GLA (Alpha-galactosidase), Gallus gallus

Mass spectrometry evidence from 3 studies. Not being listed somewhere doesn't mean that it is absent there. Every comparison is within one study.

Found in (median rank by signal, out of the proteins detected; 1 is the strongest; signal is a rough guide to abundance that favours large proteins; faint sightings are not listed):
bursa of Fabricius (Gallus gallus with Reticuloendotheliosis virus) | no. 1600 of 5600 (1 study)
liver | no. 2300 of 5300 (1 study)

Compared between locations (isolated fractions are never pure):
migrasomes (collagen) vs cell body, in Gallus gallus embryo cells: 2.9-fold higher (n=3)
migrasomes (trypsin) vs cell body, in Gallus gallus embryo cells: 2.7-fold higher (n=2)